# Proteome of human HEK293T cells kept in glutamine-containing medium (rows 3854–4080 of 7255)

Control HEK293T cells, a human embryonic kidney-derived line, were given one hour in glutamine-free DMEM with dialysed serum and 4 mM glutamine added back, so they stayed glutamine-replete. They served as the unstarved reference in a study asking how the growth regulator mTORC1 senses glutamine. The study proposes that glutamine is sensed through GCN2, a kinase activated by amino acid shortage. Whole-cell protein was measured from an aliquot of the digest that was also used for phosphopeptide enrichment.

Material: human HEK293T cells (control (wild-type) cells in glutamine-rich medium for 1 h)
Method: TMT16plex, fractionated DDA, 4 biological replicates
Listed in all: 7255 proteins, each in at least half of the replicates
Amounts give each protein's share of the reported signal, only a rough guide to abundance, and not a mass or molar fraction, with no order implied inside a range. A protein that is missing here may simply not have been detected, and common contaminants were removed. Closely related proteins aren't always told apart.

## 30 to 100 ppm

| gene | accession | description |
| --- | --- | --- |
| ACP2 | P11117 | Lysosomal acid phosphatase |
| ALAD | P13716 | Delta-aminolevulinic acid dehydratase |
| ALCAM | Q13740 | CD166 antigen |
| ARMC10 | Q8N2F6 | Armadillo repeat-containing protein 10 |
| ATF3 | P18847 | Cyclic AMP-dependent transcription factor ATF-3 |
| ATG9A | Q7Z3C6 | Autophagy-related protein 9A |
| BCKDK | O14874 | Branched-chain alpha-ketoacid dehydrogenase kinase |
| BUD13 | Q9BRD0 | BUD13 homolog |
| C2orf49 | Q9BVC5 | Ashwin |
| C5orf22 | Q49AR2 | UPF0489 protein C5orf22 |
| CCDC138 | Q96M89 | Coiled-coil domain-containing protein 138 |
| CCNB2 | O95067 | G2/mitotic-specific cyclin-B2 |
| CD59 | P13987 | CD59 glycoprotein |
| CEBPZOS | A8MTT3 | Protein CEBPZOS |
| CENPB | P07199 | Major centromere autoantigen B |
| CENPU | Q71F23 | Centromere protein U |
| CHAC2 | Q8WUX2 | Glutathione-specific gamma-glutamylcyclotransferase 2 |
| CHCHD6 | Q9BRQ6 | MICOS complex subunit MIC25 |
| CIAO3 | Q9H6Q4 | Cytosolic iron-sulfur assembly component 3 |
| CKS1B | P61024 | Cyclin-dependent kinases regulatory subunit 1 |
| CKS2 | P33552 | Cyclin-dependent kinases regulatory subunit 2 |
| CNOT7 | Q9UIV1 | CCR4-NOT transcription complex subunit 7 |
| COQ9 | O75208 | Ubiquinone biosynthesis protein COQ9, mitochondrial |
| CSNK1G3 | Q9Y6M4 | Casein kinase I isoform gamma-3 |
| CUTA | O60888 | Protein CutA |
| DAD1 | P61803 | Dolichyl-diphosphooligosaccharide--protein glycosyltransferase subunit DAD1 |
| DCP1A | Q9NPI6 | mRNA-decapping enzyme 1A |
| DCTN5 | Q9BTE1 | Dynactin subunit 5 |
| DENND4C | Q5VZ89 | DENN domain-containing protein 4C |
| DESI1 | Q6ICB0 | Desumoylating isopeptidase 1 |
| DHPS | P49366 | Deoxyhypusine synthase |
| DHX34 | Q14147 | Probable ATP-dependent RNA helicase DHX34 |
| DNAJC17 | Q9NVM6 | DnaJ homolog subfamily C member 17 |
| DNASE2 | O00115 | Deoxyribonuclease-2-alpha |
| DOCK1 | Q14185 | Dedicator of cytokinesis protein 1 |
| DUS2 | Q9NX74 | tRNA-dihydrouridine(20) synthase [NAD(P)+]-like |
| EIF2AK4 | Q9P2K8 | eIF-2-alpha kinase GCN2 |
| EML3 | Q32P44 | Echinoderm microtubule-associated protein-like 3 |
| EPN1 | Q9Y6I3 | Epsin-1 |
| ERI1 | Q8IV48 | 3'-5' exoribonuclease 1 |
| ERLEC1 | Q96DZ1 | Endoplasmic reticulum lectin 1 |
| FBLN1 | P23142 | Fibulin-1 |
| FIBP | O43427 | Acidic fibroblast growth factor intracellular-binding protein |
| FUNDC2 | Q9BWH2 | FUN14 domain-containing protein 2 |
| GAN | Q9H2C0 | Gigaxonin |
| GNA13 | Q14344 | Guanine nucleotide-binding protein subunit alpha-13 |
| GNG12 | Q9UBI6 | Guanine nucleotide-binding protein G(I)/G(S)/G(O) subunit gamma-12 |
| GOLM2 | Q6P4E1 | Protein GOLM2 |
| GPRASP2 | Q96D09 | G-protein coupled receptor-associated sorting protein 2 |
| GPT2 | Q8TD30 | Alanine aminotransferase 2 |
| H1-3 | P16402 | Histone H1.3 |
| HAUS4 | Q9H6D7 | HAUS augmin-like complex subunit 4 |
| HIC2 | Q96JB3 | Hypermethylated in cancer 2 protein |
| HSPA1L | P34931 | Heat shock 70 kDa protein 1-like |
| IMP4 | Q96G21 | U3 small nucleolar ribonucleoprotein protein IMP4 |
| INF2 | Q27J81 | Inverted formin-2 |
| ING5 | Q8WYH8 | Inhibitor of growth protein 5 |
| INTS12 | Q96CB8 | Integrator complex subunit 12 |
| ITSN2 | Q9NZM3 | Intersectin-2 |
| KCTD15 | Q96SI1 | BTB/POZ domain-containing protein KCTD15 |
| KDM2A | Q9Y2K7 | Lysine-specific demethylase 2A |
| KHDRBS3 | O75525 | KH domain-containing, RNA-binding, signal transduction-associated protein 3 |
| KLHL11 | Q9NVR0 | Kelch-like protein 11 |
| L2HGDH | Q9H9P8 | L-2-hydroxyglutarate dehydrogenase, mitochondrial |
| LSM1 | O15116 | U6 snRNA-associated Sm-like protein LSm1 |
| LYRM7 | Q5U5X0 | Complex III assembly factor LYRM7 |
| LZTS2 | Q9BRK4 | Leucine zipper putative tumor suppressor 2 |
| MARS2 | Q96GW9 | Methionine--tRNA ligase, mitochondrial |
| MCL1 | Q07820 | Induced myeloid leukemia cell differentiation protein Mcl-1 |
| MED24 | O75448 | Mediator of RNA polymerase II transcription subunit 24 |
| MED27 | Q6P2C8 | Mediator of RNA polymerase II transcription subunit 27 |
| MEN1 | O00255 | Menin |
| MIER1 | Q8N108 | Mesoderm induction early response protein 1 |
| MKNK1 | Q9BUB5 | MAP kinase-interacting serine/threonine-protein kinase 1 |
| MLF2 | Q15773 | Myeloid leukemia factor 2 |
| MOSPD2 | Q8NHP6 | Motile sperm domain-containing protein 2 |
| MRGBP | Q9NV56 | MRG/MORF4L-binding protein |
| MRPL55 | Q7Z7F7 | Large ribosomal subunit protein mL55 |
| MTHFS | P49914 | 5-formyltetrahydrofolate cyclo-ligase |
| NADK2 | Q4G0N4 | NAD kinase 2, mitochondrial |
| NDE1 | Q9NXR1 | Nuclear distribution protein nudE homolog 1 |
| NDUFAF3 | Q9BU61 | NADH dehydrogenase [ubiquinone] 1 alpha subcomplex assembly factor 3 |
| NF2 | P35240 | Merlin |
| NR2F2 | P24468 | COUP transcription factor 2 |
| OS9 | Q13438 | Protein OS-9 |
| PACS1 | Q6VY07 | Phosphofurin acidic cluster sorting protein 1 |
| PAIP2 | Q9BPZ3 | Polyadenylate-binding protein-interacting protein 2 |
| PALM2AKAP2 | Q9Y2D5 | PALM2-AKAP2 fusion protein |
| PAPOLG | Q9BWT3 | Poly(A) polymerase gamma |
| PARD3 | Q8TEW0 | Partitioning defective 3 homolog |
| PCCB | P05166 | Propionyl-CoA carboxylase beta chain, mitochondrial |
| PCTP | Q9UKL6 | Phosphatidylcholine transfer protein |
| PDE6D | O43924 | Retinal rod rhodopsin-sensitive cGMP 3',5'-cyclic phosphodiesterase subunit delta |
| PDPR | Q8NCN5 | Pyruvate dehydrogenase phosphatase regulatory subunit, mitochondrial |
| PEA15 | Q15121 | Astrocytic phosphoprotein PEA-15 |
| PEX3 | P56589 | Peroxisomal biogenesis factor 3 |
| PKP4 | Q99569 | Plakophilin-4 |
| POLE4 | Q9NR33 | DNA polymerase epsilon subunit 4 |
| PPP1R13L | Q8WUF5 | RelA-associated inhibitor |
| PRKRIP1 | Q9H875 | PRKR-interacting protein 1 |
| PRMT9 | Q6P2P2 | Protein arginine N-methyltransferase 9 |
| PSMG1 | O95456 | Proteasome assembly chaperone 1 |
| PSMG3 | Q9BT73 | Proteasome assembly chaperone 3 |
| QNG1 | Q5T6V5 | Queuosine 5'-phosphate N-glycosylase/hydrolase |
| RAB12 | Q6IQ22 | Ras-related protein Rab-12 |
| RAB29 | O14966 | Ras-related protein Rab-7L1 |
| RBM45 | Q8IUH3 | RNA-binding protein 45 |
| RDH14 | Q9HBH5 | Retinol dehydrogenase 14 |
| RETREG3 | Q86VR2 | Reticulophagy regulator 3 |
| RHOT2 | Q8IXI1 | Mitochondrial Rho GTPase 2 |
| RNF181 | Q9P0P0 | E3 ubiquitin-protein ligase RNF181 |
| RPL36AL | Q969Q0 | Ribosomal protein eL42-like |
| RRN3 | Q9NYV6 | RNA polymerase I-specific transcription initiation factor RRN3 |
| RSBN1 | Q5VWQ0 | Lysine-specific demethylase 9 |
| RSL24D1 | Q9UHA3 | Probable ribosome biogenesis protein RLP24 |
| SAR1B | Q9Y6B6 | Small COPII coat GTPase SAR1B |
| SCRN3 | Q0VDG4 | Secernin-3 |
| SETX | Q7Z333 | Probable helicase senataxin |
| SKA2 | Q8WVK7 | Spindle and kinetochore-associated protein 2 |
| SLC19A1 | P41440 | Reduced folate transporter |
| SMARCAL1 | Q9NZC9 | SWI/SNF-related matrix-associated actin-dependent regulator of chromatin subfamily A-like protein 1 |
| SMG9 | Q9H0W8 | Nonsense-mediated mRNA decay factor SMG9 |
| SMIM12 | Q96EX1 | Small integral membrane protein 12 |
| SNAPIN | O95295 | SNARE-associated protein Snapin |
| SNIP1 | Q8TAD8 | Smad nuclear-interacting protein 1 |
| SP1 | P08047 | Transcription factor Sp1 |
| SPOUT1 | Q5T280 | 28S rRNA (uridine-N(3))-methyltransferase |
| STARD7 | Q9NQZ5 | StAR-related lipid transfer protein 7, mitochondrial |
| STEAP3 | Q658P3 | Metalloreductase STEAP3 |
| STRN4 | Q9NRL3 | Striatin-4 |
| SUFU | Q9UMX1 | Suppressor of fused homolog |
| SYP | P08247 | Synaptophysin |
| TACC1 | O75410 | Transforming acidic coiled-coil-containing protein 1 |
| TDRD3 | Q9H7E2 | Tudor domain-containing protein 3 |
| TDRKH | Q9Y2W6 | Tudor and KH domain-containing protein |
| TLE4 | Q04727 | Transducin-like enhancer protein 4 |
| TM9SF1 | O15321 | Transmembrane 9 superfamily member 1 |
| TMT1A | Q9H8H3 | Thiol S-methyltransferase TMT1A |
| TOM1L2 | Q6ZVM7 | TOM1-like protein 2 |
| TOR1A | O14656 | Torsin-1A |
| TPPP3 | Q9BW30 | Tubulin polymerization-promoting protein family member 3 |
| TRIM11 | Q96F44 | E3 ubiquitin-protein ligase TRIM11 |
| TRIM32 | Q13049 | E3 ubiquitin-protein ligase TRIM32 |
| TRMT10A | Q8TBZ6 | tRNA methyltransferase 10 homolog A |
| TRMT11 | Q7Z4G4 | tRNA (guanine(10)-N(2))-methyltransferase TRMT11 |
| TSEN2 | Q8NCE0 | tRNA-splicing endonuclease subunit Sen2 |
| UBE2H | P62256 | Ubiquitin-conjugating enzyme E2 H |
| UBE2R2 | Q712K3 | Ubiquitin-conjugating enzyme E2 R2 |
| UFSP2 | Q9NUQ7 | Ufm1-specific protease 2 |
| USP1 | O94782 | Ubiquitin carboxyl-terminal hydrolase 1 |
| VPS35L | Q7Z3J2 | VPS35 endosomal protein-sorting factor-like |
| WASF1 | Q92558 | Actin-binding protein WASF1 |
| WDR46 | O15213 | WD repeat-containing protein 46 |
| WIZ | O95785 | Protein Wiz |

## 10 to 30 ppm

| gene name | protein id | protein |
| --- | --- | --- |
| AKAP10 | O43572 | A-kinase anchor protein 10, mitochondrial |
| ALDH1A2 | O94788 | Retinal dehydrogenase 2 |
| APBB1 | O00213 | Amyloid beta precursor protein binding family B member 1 |
| ARHGAP12 | Q8IWW6 | Rho GTPase-activating protein 12 |
| ATP5MF | P56134 | ATP synthase F(0) complex subunit f, mitochondrial |
| BCL7A | Q4VC05 | B-cell CLL/lymphoma 7 protein family member A |
| BID | P55957 | BH3-interacting domain death agonist |
| BORCS5 | Q969J3 | BLOC-1-related complex subunit 5 |
| BRF1 | Q92994 | Transcription factor IIIB 90 kDa subunit |
| C2CD5 | Q86YS7 | C2 domain-containing protein 5 |
| CACTIN | Q8WUQ7 | Splicing factor Cactin |
| CELF2 | O95319 | CUGBP Elav-like family member 2 |
| CLEC16A | Q2KHT3 | Protein CLEC16A |
| DNAJC12 | Q9UKB3 | DnaJ homolog subfamily C member 12 |
| DSN1 | Q9H410 | Kinetochore-associated protein DSN1 homolog |
| EML2 | O95834 | Echinoderm microtubule-associated protein-like 2 |
| ERCC4 | Q92889 | DNA repair endonuclease XPF |
| ERMP1 | Q7Z2K6 | Endoplasmic reticulum metallopeptidase 1 |
| FBXO21 | O94952 | F-box only protein 21 |
| FEM1B | Q9UK73 | Protein fem-1 homolog B |
| FXN | Q16595 | Frataxin, mitochondrial |
| GFM2 | Q969S9 | Ribosome-releasing factor 2, mitochondrial |
| GTF2E1 | P29083 | General transcription factor IIE subunit 1 |
| HAGH | Q16775 | Hydroxyacylglutathione hydrolase, mitochondrial |
| HAND1 | O96004 | Heart- and neural crest derivatives-expressed protein 1 |
| HMGA2 | P52926 | High mobility group protein HMGI-C |
| INTS10 | Q9NVR2 | Integrator complex subunit 10 |
| ITGA6 | P23229 | Integrin alpha-6 |
| KATNA1 | O75449 | Katanin p60 ATPase-containing subunit A1 |
| KCTD5 | Q9NXV2 | BTB/POZ domain-containing protein KCTD5 |
| KDM4A | O75164 | Lysine-specific demethylase 4A |
| LGMN | Q99538 | Legumain |
| MFF | Q9GZY8 | Mitochondrial fission factor |
| MICU2 | Q8IYU8 | Calcium uptake protein 2, mitochondrial |
| MORC2 | Q9Y6X9 | ATPase MORC2 |
| MRPL3 | P09001 | Large ribosomal subunit protein uL3m |
| MRPL30 | Q8TCC3 | Large ribosomal subunit protein uL30m |
| MVK | Q03426 | Mevalonate kinase |
| NAA20 | P61599 | N-alpha-acetyltransferase 20 |
| NOA1 | Q8NC60 | Nitric oxide-associated protein 1 |
| NUDT2 | P50583 | Bis(5'-nucleosyl)-tetraphosphatase [asymmetrical] |
| OSBPL1A | Q9BXW6 | Oxysterol-binding protein-related protein 1 |
| PDCD2 | Q16342 | Programmed cell death protein 2 |
| PEX1 | O43933 | Peroxisomal ATPase PEX1 |
| PPCDC | Q96CD2 | Phosphopantothenoylcysteine decarboxylase |
| PPP1CC | P36873 | Serine/threonine-protein phosphatase PP1-gamma catalytic subunit |
| PUM2 | Q8TB72 | Pumilio homolog 2 |
| RAD51 | Q06609 | DNA repair protein RAD51 homolog 1 |
| REL | Q04864 | Proto-oncogene c-Rel |
| RHOB | P62745 | Rho-related GTP-binding protein RhoB |
| RNASEH2C | Q8TDP1 | Ribonuclease H2 subunit C |
| RNF138 | Q8WVD3 | E3 ubiquitin-protein ligase RNF138 |
| RRP7A | Q9Y3A4 | Ribosomal RNA-processing protein 7 homolog A |
| SAMD1 | Q6SPF0 | Sterile alpha motif domain-containing protein 1 |
| SATB2 | Q9UPW6 | DNA-binding protein SATB2 |
| SH3BGRL2 | Q9UJC5 | SH3 domain-binding glutamic acid-rich-like protein 2 |
| SRSF12 | Q8WXF0 | Serine/arginine-rich splicing factor 12 |
| SUDS3 | Q9H7L9 | Sin3 histone deacetylase corepressor complex component SDS3 |
| TAB2 | Q9NYJ8 | TGF-beta-activated kinase 1 and MAP3K7-binding protein 2 |
| TBL1XR1 | Q9BZK7 | F-box-like/WD repeat-containing protein TBL1XR1 |
| TEX30 | Q5JUR7 | Testis-expressed protein 30 |
| TFAP4 | Q01664 | Transcription factor AP-4 |
| TMEM167A | Q8TBQ9 | Protein kish-A |
| TMX4 | Q9H1E5 | Thioredoxin-related transmembrane protein 4 |
| TOE1 | Q96GM8 | Target of EGR1 protein 1 |
| TOM1L1 | O75674 | TOM1-like protein 1 |
| TSPAN6 | O43657 | Tetraspanin-6 |
| UBXN4 | Q92575 | UBX domain-containing protein 4 |
| UNC119 | Q13432 | Protein unc-119 homolog A |
| USP4 | Q13107 | Ubiquitin carboxyl-terminal hydrolase 4 |
| XIAP | P98170 | E3 ubiquitin-protein ligase XIAP |
| YEATS2 | Q9ULM3 | YEATS domain-containing protein 2 |
| ZHX2 | Q9Y6X8 | Zinc fingers and homeoboxes protein 2 |